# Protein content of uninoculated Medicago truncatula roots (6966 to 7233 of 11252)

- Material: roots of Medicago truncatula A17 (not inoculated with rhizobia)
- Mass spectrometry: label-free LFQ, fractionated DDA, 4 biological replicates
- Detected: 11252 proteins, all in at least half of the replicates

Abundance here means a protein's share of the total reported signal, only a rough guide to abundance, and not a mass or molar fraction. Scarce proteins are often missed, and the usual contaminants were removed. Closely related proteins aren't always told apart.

rank,id,protein_name,share (ppm)
6966,MTR_1g080420,Chromatin remodeling complex subunit,13
6967,MTR_4g051430,50S ribosomal protein L2,13
6968,11423660,Putative K domain-containing protein,13
6969,G7JPY7,Putative transcription factor WRKY family,13
6970,25483076,GDT1 family protein,13
6971,G7ISE1,Zinc finger C-x8-C-x5-C-x3-H type protein,13
6972,G7K3G5,Lipocalin-like domain protein,13
6973,11414237,DUF538 family protein,13
6974,A0A072URQ7,Transmembrane amino acid transporter family protein,13
6975,11433077,MAPK kinase substrate protein,13
6976,11441410,Calmodulin-domain kinase CDPK protein,13
6977,MTR_4g023760,S-acyltransferase,13
6978,25501362,Ubiquitin carboxyl-terminal hydrolase,13
6979,A0A072VG88,Putative UDP-3-O-acyl-N-acetylglucosamine deacetylase,13
6980,25497434,Mannose-6-phosphate isomerase,13
6981,MTR_8g080380,Microsomal signal peptidase 12 kDa protein,13
6982,G7LGP1,LysM type receptor kinase,13
6983,25494864,Transporter family ABC domain protein,13
6984,25495417,Putative mitochondrial carrier protein,13
6985,11410008,Cyclin-dependent kinase,13
6986,25501907,50S ribosomal protein L29,13
6987,11424426,ATP-dependent RNA helicase,13
6988,A0A072VH61,Receptor-like Serine/Threonine-kinase ALE2,13
6989,25500026,Glycosyltransferase,13
6990,G7L901,3-hydroxyisobutyryl-CoA hydrolase-like protein,13
6991,G7KPP1,Uncharacterized protein,13
6992,11431914,AAA-type ATPase family protein,13
6993,25501976,"Beta-1,4-xylosyltransferase IRX10L-like protein, putative",13
6994,25495301,Putative peptidase Do,13
6995,25481001,Nuclear transcription factor Y protein,13
6996,11432252,Casein kinase I-like protein,13
6997,25479529,Phosphatidylinositol 3-and 4-kinase,13
6998,11431644,Periodic tryptophan protein,13
6999,CHIT5A,Class V chitinase CHIT5a,13
7000,11441146,DUF4228 domain protein,13
7001,11407999,Serine/Threonine kinase family protein,13
7002,Q2HSC5,"Pathogen-related protein, related",13
7003,11423993,DUF1499 family protein,13
7004,25486443,Chitinase,13
7005,25493041,Nudix hydrolase-like protein,13
7006,G7L2P6,RNA polymerase II-binding domain protein,13
7007,25487435,Putative cysteamine dioxygenase,13
7008,25487174,Kunitz type trypsin inhibitor,13
7009,MTR_8g083520,NAD-dependent aldehyde dehydrogenase family protein,13
7010,G7LJ57,Cytochrome P450 family 72 protein,13
7011,G7K9K2,Extra-large GTP-binding protein,13
7012,25500655,Putative pyridoxal 5-phosphate synthase,13
7013,G7L0B1,"Ankyrin repeat and zinc finger protein, putative",13
7014,A0A072TVC6,ARF GTPase activator,13
7015,11438028,"Putative CRAL-TRIO lipid binding domain, CRAL/TRIO domain-containing protein",12
7016,25501662,Wall associated kinase-like protein,12
7017,MTR_3g025880,Putative nucleotide-binding alpha-beta plait domain-containing protein,12
7018,11431474,Uncharacterized protein,12
7019,A0A072VMA6,Uncharacterized protein,12
7020,MTR_4g091570,G-type lectin S-receptor-like Serine/Threonine-kinase,12
7021,A0A072VAJ8,Calmodulin-binding protein,12
7022,MTR_7g106680,Cellulose synthase,12
7023,25500537,Plant/MDC16-11 protein,12
7024,25479666,Calmodulin-binding protein,12
7025,11445416,High-affinity nickel-transport family protein,12
7026,11417095,Chaperone DnaJ-domain protein,12
7027,MTR_1g051585,Disease resistance protein (CC-NBS-LRR class) family protein,12
7028,11416659,"Putative RNA polymerase II, Rpb4",12
7029,G7KSV7,Myb/SANT-like DNA-binding domain protein,12
7030,11440544,RNA recognition motif,12
7031,MTR_6g078300,Putative ribosomal protein L37,12
7032,11441874,"Synapse-associated protein, putative",12
7033,MTR_8g077000,"Transcription initiation factor IIE, putative",12
7034,25482213,CDSP32 protein (Drought-induced stress protein of 32 kDa),12
7035,11421154,Nitrogen fixation protein NifU,12
7036,25493095,Cytochrome P450 family protein,12
7037,A0A072UUG1,Putative vacuolar protein sorting protein 26 related protein,12
7038,11426534,Brassinosteroid insensitive 1-associated receptor kinase,12
7039,25491241,Metal tolerance-like protein,12
7040,11435747,Kinesin-like protein,12
7041,25489194,Late embryogenesis abundant hydroxyproline-rich glycoprotein,12
7042,A0A072UJR1,4-coumarate:CoA ligase-like protein,12
7043,11445799,Phosphatidylglycerolphosphate synthase,12
7044,11424755,Putative tRNA (cytidine(32)/guanosine(34)-2-O)-methyltransferase,12
7045,11420139,Magnesium-protoporphyrin IX monomethyl ester cyclase,12
7046,MTR_5g088200,LA-related protein 2 LA RNA-binding domain protein,12
7047,11405954,"Fructose-6-phosphate-2-kinase/fructose-2, 6-bisphosphatase",12
7048,11423366,PsbP domain protein,12
7049,25499657,Nicotianamine synthase-like protein,12
7050,G7L7T0,Putative transcription factor WD40-like family,12
7051,G7KMF5,Cysteine-rich receptor-kinase-like protein,12
7052,pglcat1,Glycosyltransferases,12
7053,11440565,Bifunctional dihydrofolate reductase-thymidylate synthase,12
7054,25489334,NAD(P)-binding rossmann-fold protein,12
7055,11426394,RNA-binding (RRM/RBD/RNP motif) family protein,12
7056,25484992,"Alpha-(1,4)-fucosyltransferase-like protein",12
7057,G7J862,Putative Rhodanese-like domain-containing protein,12
7058,11405415,Pectinesterase,12
7059,G7I5X0,Alpha/beta fold hydrolase,12
7060,11442996,Putative rmlC-like jelly roll protein,12
7061,11406935,ABC transporter,12
7062,25486643,Putative tripeptidyl-peptidase II,12
7063,11422947,"Putative R3H domain, SUZ domain-containing protein",12
7064,G7L657,Anthocyanin 5-aromatic acyltransferase,12
7065,25501594,Chitinase (Class Ib) / Hevein,12
7066,11429059,50S ribosomal protein L13,12
7067,G7IP42,"Beta-1,3-galactosyltransferase-like protein",12
7068,25487370,NADPH-protochlorophyllide oxidoreductase,12
7069,G7LCY5,Peptide methionine sulfoxide reductase family protein,12
7070,11409913,Putative Ecd family protein,12
7071,11422591,Chromosome condensation regulator RCC1 repeat protein,12
7072,25501020,Uncharacterized protein,12
7073,A0A072VQG3,Protein phosphatase 2C family protein,12
7074,11440276,EF hand calcium-binding family protein,12
7075,MTR_7g075890,Subtilisin-like serine protease,12
7076,G7JIW4,Asparagine-tRNA ligase,12
7077,MTR_5g007850,"Inner membrane protease subunit, putative",12
7078,A0A072UPN4,Homeobox domain protein,12
7079,G7IBT9,Glycogen synthase kinase,12
7080,A0A072VE12,Calcineurin-like metallo-phosphoesterase superfamily protein,12
7081,MTR_1g105840,Cysteine-rich receptor-kinase-like protein,12
7082,A0A072VQ34,White-brown-complex ABC transporter family protein,12
7083,A0A072V0P9,GPI transamidase subunit PIG-U,12
7084,25499259,Putative Root UVB sensitive family,12
7085,25490299,Pre-rRNA-processing TSR1-like protein,12
7086,25485544,MFS transporter,12
7087,MTR_2g038030,DNA ligase,12
7088,11415129,"TIME FOR coffee-like protein, putative",12
7089,25493794,Aminoacyl-tRNA synthetase,12
7090,11423109,LRR receptor-like kinase,12
7091,25491786,Calcium-dependent lipid-binding (CaLB domain) family protein,12
7092,25483103,50S ribosomal L24-like protein,12
7093,G7LBB6,Iron-sulfur cluster assembly protein IscA,12
7094,MTR_7g086500,BTB/POZ/MATH-domain protein,12
7095,11423823,Putative tRNA dimethylallyltransferase,12
7096,25484780,"Putative F-box domain, leucine-rich repeat domain, L domain-containing protein",12
7097,G7JNI9,General transcription factor 3C-like protein,12
7098,A0A072V4H5,5-adenylylsulfate reductase,12
7099,11442868,Adipocyte plasma membrane-associated-like protein,12
7100,25489584,Putative transmembrane protein,12
7101,11407000,Putative rmlC-like cupin domain-containing protein,12
7102,G7K2S5,WAT1-related protein,12
7103,A0A072VCD1,Ubiquitin system component CUE protein,12
7104,11415152,LRR and NB-ARC domain disease resistance protein,12
7105,11419868,DNA mismatch repair protein,12
7106,A0A072U284,Hexosyltransferase,12
7107,G7JK43,Acid beta-fructofuranosidase,12
7108,25496772,Plastid movement impaired protein,12
7109,A0A072VNR2,Gibberellin receptor GID1c-like protein,12
7110,25490143,Malic enzyme,12
7111,MTR_4g065010,Oral cancer overexpressed protein,12
7112,25480323,Pentatricopeptide (PPR) repeat protein,12
7113,25488516,"Transmembrane protein, putative",12
7114,MTR_4g013375,Disease resistance protein (TIR-NBS-LRR class),12
7115,A0A072UDZ4,Neutral amino acid transporter,12
7116,G7L2K0,Putative methyltransferase transcription regulator SET family,12
7117,25493491,Protein RER1,12
7118,A0A072V1V0,Nucleotide-sugar transporter,12
7119,B7FI47,Putative zinc/iron permease,12
7120,25493278,Plant/MHJ24-14 protein,12
7121,11414675,Alpha-L-fucosidase-like protein,12
7122,25493383,Putative S-adenosyl-L-methionine-dependent methyltransferase,12
7123,A0A072VAC6,LRR receptor-like kinase,12
7124,11417020,Putative transcription factor C2H2 family,12
7125,11424991,ATP-binding ABC transporter,12
7126,G7JJX2,NAD(P)-binding rossmann-fold protein,12
7127,25488013,Vacuolar cation/proton exchanger,12
7128,A0A072TP65,Subtilisin-like serine protease,12
7129,A0A072VKL1,Putative transcription factor MYC/MYB,12
7130,11442379,Nudix hydrolase-like protein,12
7131,25482554,Microtubule-associated protein 70-1,12
7132,MTR_7g074090,"Transmembrane protein, putative",12
7133,G7KB18,BZIP transcription factor,12
7134,G7IBY6,BZIP transcription factor,12
7135,G7L9H4,Long-chain acyl-CoA synthetase,12
7136,11408723,Checkpoint protein,12
7137,25500994,Dishevelled/Egl-10/leckstrin domain protein,12
7138,25500541,Charged multivesicular body protein,12
7139,A0A072UQG6,Plant/K14A3-4 protein,12
7140,psaC,Photosystem I iron-sulfur center,12
7141,11424815,"GDP-mannose 4,6 dehydratase-like protein",12
7142,11441100,Nonsense-mediated mRNA decay protein,12
7143,11430331,Bromodomain protein,12
7144,MTR_7g106760,Fasciclin-like arabinogalactan protein 16,12
7145,G7I676,Nucleolar/coiled-body phosphoprotein,12
7146,G7JAT7,Aspartokinase-homoserine dehydrogenase,12
7147,11412826,40S ribosomal protein S4,12
7148,25499947,Chromosome condensation regulator RCC1 repeat protein,12
7149,11421884,Disease resistance protein (TIR-NBS-LRR class),12
7150,MTR_4g027880,MACPF domain CAD1-like protein,12
7151,25483877,Calcineurin-like metallo-phosphoesterase superfamily protein,12
7152,A0A072U725,Putative sulfite oxidase,12
7153,MTR_7g068070,DUF247 domain protein,12
7154,MTR_7g019180,Protein FLX-like 2,12
7155,25484008,Serine/Threonine-kinase CCR1-like protein,12
7156,11421264,FACT complex subunit SSRP1,12
7157,11409951,"Transcription initiation factor TFIID protein, putative",12
7158,11424372,Ca(2+)-dependent nuclease-like protein,12
7159,11427964,Plant/T32M21-140 protein,12
7160,MTR_5g071310,Disease resistance protein RGA4,12
7161,A0A072UQE3,"Lon protease homolog 2, peroxisomal",12
7162,MTR_1g069320,PfkB family carbohydrate kinase,12
7163,25489798,Putative transcription factor WD40-like family,12
7164,MTR_4g027860,MACPF domain CAD1-like protein,12
7165,25484185,Putative transcription factor WD40-like family,12
7166,11405495,Damaged DNA-binding protein,12
7167,25502644,Putative hexosyltransferase,12
7168,11427139,Electron transfer flavoprotein-ubiquinone oxidoreductase,12
7169,25483858,Putative transcription factor WD40-like family,12
7170,MTR_1g045800,Ras-GTPase-activating protein-binding protein,12
7171,11442699,Endonuclease/exonuclease/phosphatase family protein,12
7172,11419239,Cytochrome P450 family 71 protein,12
7173,11438315,Geranylgeranyltransferase type I beta subunit,12
7174,MTR_7g084400,Substrate carrier family protein,12
7175,A0A072UFL3,Sister chromatid cohesion PDS5-like protein,12
7176,MTR_1g038650,Putative transcription factor TCP family,12
7177,11417189,Putative transcription factor WD40-like family,12
7178,MTR_3g035733,ATP synthase epsilon chain,12
7179,11427115,Endonuclease/exonuclease/phosphatase family protein,12
7180,11437358,PPR containing plant-like protein,12
7181,MTR_3g056675,Multidrug resistance protein ABC transporter family protein,12
7182,25499317,Phenylalanine ammonia-lyase,12
7183,11433487,Putative hydroquinone glucosyltransferase,12
7184,11419128,BZIP family transcription factor,12
7185,11414132,Cinnamyl-alcohol dehydrogenase-like protein,12
7186,G7J3L8,OSBP(Oxysterol-binding protein)-related protein 1C,12
7187,MTR_4g037055,Uncharacterized protein,12
7188,25502630,Receptor-like serine/threonine-protein kinase,12
7189,25494055,Transcription factor,12
7190,11414253,Plant-specific B3-DNA-binding domain protein,12
7191,25491120,Glycosyltransferase,12
7192,11417899,Protein accumulation AND replication OFs protein,12
7193,G7JZM1,"Disease resistance protein (TIR-NBS-LRR class), putative",12
7194,25487854,Putative sulfate-transporting ATPase,12
7195,11446805,DUF2921 family protein,12
7196,A0A072TZR6,Receptor-like serine/threonine-protein kinase,12
7197,A0A072UZ12,"Modifier OF SNC1 1, putative",12
7198,MTR_0349s0030,Serine/Threonine kinase family protein,12
7199,G7JN22,"Putative glucan 1,4-alpha-glucosidase",12
7200,11407482,Transcriptional adapter,12
7201,MTR_6g011700,Cullin 3B,12
7202,11435265,Glycosyltransferase,12
7203,25497578,PLC-like phosphodiesterase superfamily protein,12
7204,11419417,Phosphoenolpyruvate carboxylase,12
7205,11417626,General transcription factor IIH subunit,12
7206,A0A072VPS8,Methyltransferase,12
7207,11415024,Homeodomain-related,12
7208,ncADH,Arogenate dehydrogenase,12
7209,11408401,DUF640 family protein,12
7210,A0A072VAE6,Putative S-adenosyl-L-methionine-dependent methyltransferase,12
7211,11432320,HXXXD-type acyl-transferase family protein,12
7212,A0A072TXX6,Tyrosine kinase family protein,12
7213,25498874,AT-hook motif nuclear-localized protein,12
7214,MTR_8g021233,Nucleoside diphosphate kinase-like protein,12
7215,11431567,Ethylene receptor,12
7216,A0A072VJ21,Na+-bile acid cotransporter,12
7217,25495342,LRR receptor-like kinase family protein,12
7218,G7KC24,Bromo-adjacent-like (BAH) domain protein,12
7219,11431544,Cytochrome b561 and DOMON domain-containing protein,12
7220,CRE1,Histidine kinase CRE1,12
7221,25493523,"Acetamidase/formamidase, putative",12
7222,11424521,DUF247 domain protein,12
7223,G7IWL5,"Putative PWI domain, nucleotide-binding alpha-beta plait domain-containing protein",12
7224,11444568,"Armadillo/beta-catenin repeat protein, putative",12
7225,25491976,Putative nucleic acid-binding protein,12
7226,11428083,Legume lectin beta domain protein,12
7227,11418373,Cytoplasmic membrane protein,12
7228,A0A072UXV3,Peroxisomal membrane 22 kDa (Mpv17/PMP22) family protein,12
7229,25499699,Profilin,12
7230,11409921,PfkB family carbohydrate kinase,12
7231,MTR_6g046570,Disease resistance protein (CC-NBS-LRR class) family protein,12
7232,11412171,"Putative aminoacyltransferase, E1 ubiquitin-activating enzyme",12
7233,G7ZZU7,Peroxisomal acetoacetyl-coenzyme A thiolase,12